# S Spike glycoprotein in Severe acute respiratory syndrome coronavirus [P59594]

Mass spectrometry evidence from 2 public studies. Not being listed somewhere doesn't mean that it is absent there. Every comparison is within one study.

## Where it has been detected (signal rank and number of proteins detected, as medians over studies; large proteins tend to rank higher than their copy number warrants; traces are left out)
A549-ACE2 cells (Homo sapiens with Severe acute respiratory syndrome-related coronavirus); #430 of 4800 (1 study)

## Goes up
human Huh7 hepatoma cells; SARS-CoV infection (24 h) vs mock: 2.5x (n=3)
human Huh7 hepatoma cells; SARS-CoV infection (48 h) vs mock: 1.5x (n=3)

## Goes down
human A549-ACE2 cells; tubercidin vs DMSO, SARS-CoV infected: 590x (n=4)
human A549-ACE2 cells; tubercidin vs DMSO, SARS-CoV-2 infected: 2.7x (n=4)